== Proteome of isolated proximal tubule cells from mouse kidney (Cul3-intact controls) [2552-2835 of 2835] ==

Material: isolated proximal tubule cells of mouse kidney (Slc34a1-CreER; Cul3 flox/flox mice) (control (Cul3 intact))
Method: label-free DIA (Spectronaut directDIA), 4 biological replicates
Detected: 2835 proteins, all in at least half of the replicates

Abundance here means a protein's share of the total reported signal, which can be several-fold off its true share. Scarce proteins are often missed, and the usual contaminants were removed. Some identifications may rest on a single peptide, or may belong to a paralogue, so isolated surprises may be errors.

Chromodomain-helicase-DNA-binding protein 2 (Chd2): 10 ppm; Trafficking protein particle complex subunit 6B (Trappc6b): 10 ppm; EH domain-containing protein 2 (Ehd2): 10 ppm; Casein kinase I isoform alpha (Csnk1a1): 10 ppm; Paralemmin-3 (Palm3): 10 ppm; Tensin-3 (Tns3): 10 ppm; Sorting nexin-5 (Snx5): 10 ppm; Actin-binding LIM protein 1 (Ablim1): 10 ppm; Serine racemase (Srr): 10 ppm; Choline/ethanolaminephosphotransferase 1 (Cept1): 9.9 ppm; Protein phosphatase 1 regulatory subunit 21 (Ppp1r21): 9.9 ppm; Cleavage stimulation factor subunit 2 (Cstf2): 9.9 ppm; Sorbin and SH3 domain-containing protein 1 (Sorbs1): 9.7 ppm; Myosin phosphatase Rho-interacting protein (Mprip): 9.7 ppm; Integrin beta-5 (Itgb5): 9.7 ppm; Ubiquitin-like protein 3 (Ubl3): 9.7 ppm; Eukaryotic translation initiation factor 6 (Eif6): 9.6 ppm; EF-hand domain-containing protein D2 (Efhd2): 9.6 ppm.
Small ribosomal subunit protein mS37 (Chchd1): 9.6 ppm; Exportin-1 (Xpo1): 9.6 ppm; 26S proteasome regulatory subunit 4 (Psmc1): 9.6 ppm; Oxysterol-binding protein-related protein 9 (Osbpl9): 9.6 ppm; RNA-binding protein 15 (Rbm15): 9.6 ppm; Insulin-like growth factor-binding protein 4 (Igfbp4): 9.5 ppm; Filamin-A (Flna): 9.5 ppm; Selenocysteine-specific elongation factor (Eefsec): 9.5 ppm; Carbonic anhydrase 15 (Ca15): 9.5 ppm; Calcium/calmodulin-dependent protein kinase type II subunit delta (Camk2d): 9.5 ppm; Transmembrane protein 214 (Tmem214): 9.5 ppm; Protein scribble homolog (Scrib): 9.5 ppm; Carbonyl reductase [NADPH] 3 (Cbr3): 9.5 ppm; Chloride channel protein ClC-Kb (Clcnkb/Clcnka): 9.3 ppm; Succinate dehydrogenase assembly factor 1, mitochondrial (Sdhaf1): 9.3 ppm; RNA-binding protein Musashi homolog 2 (Msi2): 9.3 ppm; Alpha-2-HS-glycoprotein (Ahsg): 9.2 ppm; Alanine--tRNA ligase, cytoplasmic (Aars1): 9.2 ppm.
RNA-binding protein 47 (Rbm47): 9.2 ppm; SWI/SNF-related matrix-associated actin-dependent regulator of chromatin subfamily A member 2 (Smarca2): 9.1 ppm; E3 ubiquitin-protein ligase TRIP12 (Trip12): 9.1 ppm; Ensconsin (Map7): 9.1 ppm; RIKEN cDNA 0610012G03 gene (0610012G03Rik): 9 ppm; Phosphoserine aminotransferase (Psat1): 9 ppm; Dual specificity protein phosphatase 3 (Dusp3): 9 ppm; 5'-AMP-activated protein kinase subunit beta-1 (Prkab1): 9 ppm; Phosphatidylinositol 5-phosphate 4-kinase type-2 gamma (Pip4k2c): 9 ppm; Nucleoporin 205 (Nup205): 9 ppm; Trans-Golgi network integral membrane protein 1 (Tgoln1): 8.9 ppm; Ubiquitin-associated protein 2-like (Ubap2l): 8.9 ppm; Urokinase-type plasminogen activator (Plau): 8.9 ppm; Coagulation factor XIII A chain (F13a1): 8.8 ppm; Splicing factor 3A subunit 2 (Sf3a2): 8.8 ppm; Myb-binding protein 1A (Mybbp1a): 8.8 ppm; Myosin XVB (Myo15b): 8.8 ppm; 5'-3' exoribonuclease 2 (Xrn2): 8.8 ppm.
Dynein light chain roadblock-type 1 (Dynlrb1): 8.8 ppm; COP9 signalosome complex subunit 3 (Cops3): 8.8 ppm; EF-hand domain-containing protein D1 (Efhd1): 8.7 ppm; Signal-induced proliferation-associated 1-like protein 1 (Sipa1l1): 8.7 ppm; SUN domain-containing protein 2 (Sun2): 8.6 ppm; C-Jun-amino-terminal kinase-interacting protein 4 (Spag9): 8.6 ppm; Traf2 and NCK-interacting protein kinase (Tnik/Map4k4/Mink1): 8.6 ppm; Taperin (Tprn): 8.6 ppm; Sequestosome-1 (Sqstm1): 8.5 ppm; Quinone oxidoreductase-like protein 1 (Cryzl1): 8.5 ppm; Mitochondrial mRNA pseudouridine synthase Rpusd3 (Rpusd3): 8.4 ppm; Transmembrane protein 126A (Tmem126a): 8.3 ppm; BH3-interacting domain death agonist (Bid): 8.3 ppm; Proteasome activator complex subunit 2 (Psme2): 8.3 ppm; Ankyrin repeat and SAM domain-containing protein 4B (Anks4b): 8.3 ppm; Reticulophagy regulator 2 (Retreg2): 8.2 ppm; Cleavage and polyadenylation specificity factor subunit 6 (Cpsf6): 8.2 ppm; Polycystin-1-like protein 1 (Pkd1l1): 8.2 ppm.
1-phosphatidylinositol 4,5-bisphosphate phosphodiesterase beta-1 (Plcb1): 8.2 ppm; Eukaryotic translation initiation factor 2B, subunit 3 (Eif2b3): 8.1 ppm; Ubiquitin carboxyl-terminal hydrolase 15 (Usp15): 8.1 ppm; Structural maintenance of chromosomes protein 3 (Smc3): 8.1 ppm; Alpha-N-acetylglucosaminidase (Naglu): 8.1 ppm; Leucine-rich repeat flightless-interacting protein 1 (Lrrfip1/Lrrfip2): 8 ppm; Vacuolar protein-sorting-associated protein 36 (Vps36): 8 ppm; BMP-2-inducible protein kinase (Bmp2k): 8 ppm; V-type proton ATPase 116 kDa subunit a 2 (Atp6v0a2): 8 ppm; Cytoplasmic FMR1-interacting protein 1 (Cyfip1): 8 ppm; Ubiquitin carboxyl-terminal hydrolase isozyme L5 (Uchl5): 7.9 ppm; Aminopeptidase B (Rnpep): 7.9 ppm; Kinesin-like protein KIF21A (Kif21a): 7.9 ppm; Laminin subunit alpha-4 (Lama4): 7.9 ppm; Endoplasmic reticulum lectin 1 (Erlec1): 7.9 ppm; Complement component C7 (C7): 7.9 ppm; Golgin subfamily A member 5 (Golga5): 7.8 ppm; Zinc finger RNA-binding protein (Zfr): 7.8 ppm.
NADH dehydrogenase (ubiquinone) complex I, assembly factor 6 (Ndufaf6): 7.7 ppm; BTB/POZ domain-containing protein KCTD16 (Kctd16): 7.7 ppm; OCIA domain-containing protein 2 (Ociad2): 7.7 ppm; Solute carrier organic anion transporter family member 1A6 (Slco1a6): 7.6 ppm; Titin (Ttn): 7.6 ppm; AP-3 complex subunit delta-1 (Ap3d1): 7.5 ppm; Proto-oncogene tyrosine-protein kinase Src (Src): 7.5 ppm; Transcription elongation factor A protein 1 (Tcea1): 7.3 ppm; Double-strand-break repair protein rad21 homolog (Rad21): 7.2 ppm; Coenzyme Q-binding protein COQ10 homolog B, mitochondrial (Coq10b): 7.2 ppm; Glycylpeptide N-tetradecanoyltransferase 1 (Nmt1): 7.2 ppm; Beta-galactosidase-1-like protein (Glb1l): 7.1 ppm; NADH dehydrogenase [ubiquinone] 1 alpha subcomplex assembly factor 8 (Ndufaf8): 7.1 ppm; Protein HEXIM1 (Hexim1): 7.1 ppm; Immunoglobulin heavy variable 1-15 (Ighv1-15): 7.1 ppm; SUMO-activating enzyme subunit 1 (Sae1): 7.1 ppm; Synaptophysin-like protein 2 (Sypl2): 7 ppm; Beta-catenin-like protein 1 (Ctnnbl1): 7 ppm.
Serine protease HTRA1 (Htra1): 6.9 ppm; WD repeat-containing protein 81 (Wdr81): 6.9 ppm; Tripeptidyl-peptidase 2 (Tpp2): 6.9 ppm; rRNA methyltransferase 2, mitochondrial (Mrm2): 6.9 ppm; Protein YIPF5 (Yipf5): 6.8 ppm; RING-type domain-containing protein (Scaf11): 6.8 ppm; DnaJ homolog subfamily B member 12 (Dnajb12): 6.7 ppm; Beta-centractin (Actr1b): 6.6 ppm; Histone H3.3C (H3-5/H3-3a): 6.5 ppm; Neural cell adhesion molecule 1 (Ncam1): 6.5 ppm; Transmembrane protein 229A (Tmem229a): 6.5 ppm; Exocyst complex component 4 (Exoc4): 6.5 ppm; WD repeat-containing protein 5 (Wdr5): 6.5 ppm; Acyl-CoA 6-desaturase (Fads2): 6.5 ppm; E3 ubiquitin-protein ligase HUWE1 (Huwe1): 6.5 ppm; NAD(P)H pyrophosphatase NUDT13, mitochondrial (Nudt13): 6.4 ppm; Caveolae-associated protein 1 (Cavin1): 6.4 ppm; Sortilin-related receptor (Sorl1): 6.4 ppm.
PRKC apoptosis WT1 regulator protein (Pawr): 6.3 ppm; Coiled-coil domain-containing protein 91 (Ccdc91): 6.3 ppm; Diablo IAP-binding mitochondrial protein (Diablo): 6.3 ppm; Carboxylesterase 1E (Ces1e): 6.3 ppm; Myristoylated alanine-rich C-kinase substrate (Marcks): 6.2 ppm; Grancalcin (Gca): 6.2 ppm; Zinc finger protein 638 (Znf638): 6.1 ppm; Ubiquitin carboxyl-terminal hydrolase 24 (Usp24): 6.1 ppm; Protein transport protein Sec24A (Sec24a): 6.1 ppm; X-ray repair cross-complementing protein 6 (Xrcc6): 6 ppm; Lys-63-specific deubiquitinase BRCC36 (Brcc3): 6 ppm; Protein CDV3 (Cdv3): 6 ppm; Protein phosphatase 1H (Ppm1h): 5.9 ppm; Oxysterol-binding protein 1 (Osbp): 5.9 ppm; Vacuolar protein sorting-associated protein 26B (Vps26b): 5.9 ppm; Eukaryotic translation initiation factor 4B (Eif4b): 5.9 ppm; CCHC-type zinc finger nucleic acid binding protein (Cnbp): 5.9 ppm; Gamma-aminobutyric acid receptor-associated protein-like 1 (Gabarapl1/Gabarap): 5.8 ppm.
Alpha-amylase 1 (Amy1): 5.8 ppm; SWI/SNF complex subunit SMARCC2 (Smarcc2): 5.8 ppm; Caspase-6 (Casp6): 5.8 ppm; Protein SGT1 homolog (Sugt1): 5.7 ppm; CD82 antigen (Cd82): 5.7 ppm; COP9 signalosome complex subunit 6 (Cops6): 5.6 ppm; THO complex subunit 2 (Thoc2): 5.6 ppm; TRIO and F-actin-binding protein (Triobp): 5.6 ppm; Histone-binding protein RBBP7 (Rbbp7): 5.5 ppm; DnaJ homolog subfamily C member 10 (Dnajc10): 5.4 ppm; Cyclin-dependent kinase inhibitor 1B (Cdkn1b): 5.4 ppm; Mannosyl-oligosaccharide 1,2-alpha-mannosidase IA (Man1a1): 5.4 ppm; Eukaryotic translation initiation factor 5 (Eif5): 5.4 ppm; Calcium uptake protein 3, mitochondrial (Micu3): 5.4 ppm; T-cell immunomodulatory protein (Itfg1): 5.3 ppm; BRISC complex subunit Abraxas 2 (Abraxas2): 5.3 ppm; UV excision repair protein RAD23 homolog B (Rad23b): 5.3 ppm; Histone H2B type 1-M (H2bc14/H2bc18): 5.3 ppm.
Cold shock domain-containing protein E1 (Csde1): 5.3 ppm; Endothelin-converting enzyme 1 (Ece1): 5.3 ppm; Very-long-chain (3R)-3-hydroxyacyl-CoA dehydratase 2 (Hacd2): 5.2 ppm; DEP domain-containing mTOR-interacting protein (Deptor): 5.2 ppm; RNA helicase (Ddx23): 5.2 ppm; 14-3-3 protein sigma (Sfn): 5.2 ppm; Clustered mitochondria protein homolog (Cluh): 5.1 ppm; Charged multivesicular body protein 1a (Chmp1a): 5.1 ppm; Methylosome protein WDR77 (Wdr77): 5 ppm; Golgi autoantigen, golgin subfamily b, macrogolgin 1 (Golgb1): 5 ppm; Cell division cycle and apoptosis regulator protein 1 (Ccar1): 4.9 ppm; Methionine aminopeptidase 1 (Metap1): 4.9 ppm; Prolyl endopeptidase (Prep): 4.9 ppm; Aftiphilin (Aftph): 4.9 ppm; ADP-ribosylation factor-binding protein GGA2 (Gga2/Gga3/Gga1): 4.8 ppm; Putative RNA-binding protein Luc7-like 1 (Luc7l): 4.8 ppm; RAB11-binding protein RELCH (Relch): 4.7 ppm; Disintegrin and metalloproteinase domain-containing protein 9 (Adam9): 4.6 ppm.
Angiogenin (Ang): 4.6 ppm; Cingulin (Cgn): 4.6 ppm; Parafibromin (Cdc73): 4.6 ppm; Importin-5 (Ipo5): 4.6 ppm; Zinc finger CCCH domain-containing protein 15 (Zc3h15): 4.6 ppm; La-related protein 7 (Larp7): 4.6 ppm; Importin subunit alpha-7 (Kpna6): 4.5 ppm; Rab-like protein 6 (Rabl6): 4.5 ppm; RNA 3'-terminal phosphate cyclase (RtcA): 4.4 ppm; PC4 and SFRS1-interacting protein (Psip1): 4.4 ppm; Coronin-7 (Coro7): 4.4 ppm; Signal recognition particle subunit SRP68 (Srp68): 4.3 ppm; Ataxin-10 (Atxn10): 4.3 ppm; Serine/threonine-protein kinase mTOR (Mtor): 4.3 ppm; Calmodulin-regulated spectrin-associated protein 3 (Camsap3): 4.2 ppm; Nuclear pore complex protein Nup214 (Nup214): 4.1 ppm; Ninjurin-1 (Ninj1): 4.1 ppm; Carboxypeptidase D (Cpd): 4.1 ppm.
Secernin-3 (Scrn3): 4 ppm; Merlin (Nf2): 4 ppm; Serine/threonine-protein kinase MRCK beta (Cdc42bpb): 4 ppm; Signal transducer and activator of transcription 3 (Stat3): 4 ppm; Sarcolemmal membrane-associated protein (Slmap): 3.9 ppm; Oxysterol-binding protein-related protein 11 (Osbpl11): 3.9 ppm; Ras-related protein Rab-8B (Rab8b): 3.9 ppm; Protein Hook homolog 3 (Hook3): 3.9 ppm; Cyclin-Y (Ccny): 3.8 ppm; Probable ATP-dependent RNA helicase DDX56 (Ddx56): 3.8 ppm; Hepcidin (Hamp): 3.7 ppm; Hepatoma-derived growth factor-related protein 2 (Hdgfl2): 3.6 ppm; Cell division cycle 5-like protein (Cdc5l): 3.4 ppm; Ketosamine-3-kinase (Fn3krp): 3.4 ppm; Choline/ethanolamine transporter FLVCR2 (Flvcr2): 3.4 ppm; Sterol O-acyltransferase 1 (Soat1): 3.4 ppm; Hematopoietic progenitor cell antigen CD34 (Cd34): 3.4 ppm; Zinc finger FYVE domain-containing protein 26 (Zfyve26): 3.3 ppm.
Non-histone chromosomal protein HMG-17 (Hmgn2): 3.3 ppm; Long-chain-fatty-acid--CoA ligase 4 (Acsl4): 3.3 ppm; Metallothionein-1 (Mt1): 3.3 ppm; Neutrophilic granule protein (Ngp): 3.3 ppm; High mobility group protein HMG-I/HMG-Y (Hmga1): 3.2 ppm; Inward rectifier potassium channel 16 (Kcnj16): 3.2 ppm; Osteopontin (Spp1): 3.1 ppm; Zinc phosphodiesterase ELAC protein 2 (Elac2): 3.1 ppm; Eukaryotic translation initiation factor 4E-binding protein 2 (Eif4ebp2): 3.1 ppm; Dynein light chain Tctex-type 3 (Dynlt3): 3 ppm; Peroxisomal membrane protein PMP34 (Slc25a17): 3 ppm; Uveal autoantigen with coiled-coil domains and ankyrin repeats (Uaca): 2.9 ppm; GPI-anchor transamidase (Pigk): 2.9 ppm; Cell cycle progression protein 1 (Ccpg1): 2.9 ppm; Torsin-1B (Tor1b): 2.9 ppm; Vasodilator-stimulated phosphoprotein (Vasp): 2.9 ppm; Sickle tail protein (Skt): 2.8 ppm; Ubiquitin carboxyl-terminal hydrolase MINDY-2 (Mindy2): 2.8 ppm.
Zinc finger protein 22 (Znf22): 2.8 ppm; Chitinase domain-containing protein 1 (Chid1): 2.7 ppm; Plasma alpha-L-fucosidase (Fuca2): 2.7 ppm; Kinesin-like protein KIF12 (Kif12): 2.7 ppm; Rab GTPase-activating protein 1 (Rabgap1): 2.7 ppm; p21-activated protein kinase-interacting protein 1 (Pak1ip1): 2.6 ppm; Serine/threonine-protein kinase tousled-like 2 (Tlk2/Tlk1): 2.6 ppm; DNA-directed RNA polymerase, mitochondrial (Polrmt): 2.6 ppm; Carboxyl-terminal PDZ ligand of neuronal nitric oxide synthase protein (Nos1ap): 2.6 ppm; Pericentriolar material 1 protein (Pcm1): 2.6 ppm; Target of Myb1 membrane trafficking protein (Tom1): 2.6 ppm; KN motif and ankyrin repeat domains 1 (Kank1): 2.3 ppm; Protein OS-9 (Os9): 2.3 ppm; Protein arginine N-methyltransferase 5 (Prmt5): 2.2 ppm; Transcriptional regulator ATRX (Atrx): 2.2 ppm; Limbin (Evc2): 2.2 ppm; Exocyst complex component 1 (Exoc1): 2.1 ppm; SWI/SNF-related matrix-associated actin-dependent regulator of chromatin subfamily D member 2 (Smarcd2): 2.1 ppm.
WD repeat and FYVE domain-containing protein 3 (Wdfy3): 2 ppm; E3 ubiquitin-protein ligase SMURF2 (Smurf2): 2 ppm; High mobility group nucleosome-binding domain-containing protein 5 (Hmgn5): 2 ppm; ATP-dependent RNA helicase DDX18 (Ddx18): 1.9 ppm; Leucine-rich repeat-containing protein 1 (Lrrc1): 1.8 ppm; THO complex subunit 7 homolog (Thoc7): 1.8 ppm; Ubiquitin-protein ligase E3A (Ube3a): 1.7 ppm; Serpin B6 (Serpinb6): 1.7 ppm; Golgin subfamily A member 4 (Golga4): 1.7 ppm; 28 kDa heat- and acid-stable phosphoprotein (Pdap1): 1.7 ppm; Rho-related GTP-binding protein RhoB (Rhob): 1.5 ppm; LLGL scribble cell polarity complex component 2 (Llgl2): 1.4 ppm; Serine/threonine-protein kinase N1 (Pkn1): 1.3 ppm; Tight junction protein 1 (Tjp1): 1.3 ppm; Tetratricopeptide repeat protein 19, mitochondrial (Ttc19): 1.3 ppm; SUN domain-containing protein 1 (Sun1): 1.2 ppm; Cysteine and glycine-rich protein 1 (Csrp1): 1.1 ppm; MTOR-associated protein MEAK7 (Meak7): 1.1 ppm.
Uncharacterized protein C7orf57 homolog (Gm11992): 1 ppm; Cell growth-regulating nucleolar protein (Lyar): 1 ppm; Endomucin (Emcn): 0.99 ppm; Vascular endothelial zinc finger 1 (Vezf1): 0.95 ppm; GTP-binding protein Rit1 (Rit1): 0.9 ppm; LIM domain-containing protein 1 (Limd1): 0.89 ppm; Protein Shroom4 (Shroom4): 0.83 ppm; Metal cation symporter ZIP14 (Slc39a14): 0.83 ppm; Phosphoinositide 3-kinase regulatory subunit 4 (Pik3r4): 0.8 ppm; Olfactory receptor (Olfr821): 0.79 ppm; PHD finger protein 6 (Phf6): 0.67 ppm; GRIP domain-containing protein (Trip11): 0.63 ppm; Pre-mRNA-splicing factor 38B (Prpf38b): 0.45 ppm; E3 ubiquitin-protein ligase TRIM56 (Trim56): 0.34 ppm.